tcyN L-cystine transport system ATP-binding protein TcyN, Escherichia coli

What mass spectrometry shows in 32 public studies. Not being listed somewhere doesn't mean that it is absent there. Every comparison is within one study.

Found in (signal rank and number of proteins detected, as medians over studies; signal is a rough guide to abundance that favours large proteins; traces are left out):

* cultured cells — rank 1200 of 2100 (22 studies, middle half 1000 to 1300)
* biofilm — rank 1500 of 2400 (1 study)
* cultured cells (Escherichia coli with Escherichia virus T7) — rank 1700 of 2700 (1 study)
* cultured cells (Escherichia coli with Escherichia phage hildybeyeler) — rank 1600 of 2400 (1 study)

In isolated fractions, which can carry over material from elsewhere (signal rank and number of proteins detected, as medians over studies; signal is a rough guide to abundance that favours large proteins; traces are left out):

* cultured cells, membrane vesicles, gradient fraction 5 — rank 410 of 2000 (1 study)
* cultured cells, insoluble fraction — rank 430 of 2100 (1 study)
* cultured cells, membrane vesicles, gradient fraction 4 — rank 420 of 2000 (1 study)
* cultured cells, membrane vesicles, gradient fraction 3 — rank 380 of 1600 (1 study)
* cultured cells, protein aggregates — rank 480 of 2400 (1 study)
* cultured cells, membrane vesicles, gradient fraction 6 — rank 450 of 2000 (1 study)
* cultured cells, membranes — rank 500 of 2000 (1 study)
* cultured cells, membrane vesicles, gradient fraction 7 — rank 530 of 2000 (1 study)
* cultured cells, membrane vesicles, gradient fraction 11 — rank 540 of 1900 (1 study)
* cultured cells, membrane vesicles, gradient fraction 8 — rank 590 of 2000 (1 study)

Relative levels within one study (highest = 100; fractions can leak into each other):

* fractions of cultured cells: membrane vesicles, gradient fraction 4 100, membrane vesicles, gradient fraction 3 93, membrane vesicles, gradient fraction 5 90, membrane vesicles, gradient fraction 6 75, down to membrane vesicles 46

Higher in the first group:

* dnaKJ and lon deletion vs wild type, in Escherichia coli MG1655 cells grown in LB: 2.2× (n=2)
* periplasmic hGH production (DsbA signal peptide) vs empty vector, in Escherichia coli W3110 Δrha cells carrying a rhamnose-inducible expression vector, grown in LB: 2.2× (n=3)
* periplasmic hGH production (OmpA signal peptide) vs empty vector, in Escherichia coli W3110 Δrha cells carrying a rhamnose-inducible expression vector, grown in LB: 2.3× (n=3)
* early stationary phase vs exponential phase, in Escherichia coli K-12 DH5α cells grown in M9LB medium: 1.5× (n=3)
* hfq deletion vs wild type, in Escherichia coli K-12 MG1655 cells grown in Gutnick minimal medium and nitrogen-starved for 24 h: 2× (n=3)
* nitroxoline-resistant mutant M1 vs wild type, in Escherichia coli ATCC 25922 grown to early stationary phase in Mueller-Hinton broth: 1.7× (n=4)
* nitroxoline-resistant mutant M10 vs wild type, in Escherichia coli ATCC 25922 grown to early stationary phase in Mueller-Hinton broth: 1.8× (n=4)

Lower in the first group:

* exponential phase vs lag phase, in Escherichia coli K-12 DH5α cells grown in M9LB medium: 1.3× (n=3)
* glucose plus casamino acids vs glucose only, wild type, in Escherichia coli BW25113 cells grown in M9 minimal medium: 2.8× (n=3)
* glucose plus casamino acids vs glucose only, argR deletion, in Escherichia coli BW25113 cells grown in M9 minimal medium: 2.6× (n=3)
* tolC ybjP double deletion vs wild type, exponential phase, in Escherichia coli BW25113 cells grown in Mueller Hinton broth, exponential phase: 3.1× (n=3)
* tolC ybjP double deletion vs wild type, stationary phase, in Escherichia coli BW25113 cells grown in Mueller Hinton broth, stationary phase: 1.8× (n=3)
* Resc4 expression vs natural metC expression, in soluble fraction of E. coli delta metC cells grown in minimal medium to stationary phase: 1.7× (n=3)
* 0.5 mM IPTG vs no IPTG, phaB plasmid, in engineered E. coli strain MX203 cultures: 17× (n=3)

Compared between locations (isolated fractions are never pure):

* Tris/Triton X-100-soluble fraction vs Tris-soluble fraction, in Escherichia coli K-12 MG1655 cells grown in LB to early stationary phase: quantified only in Triton-soluble (n=3)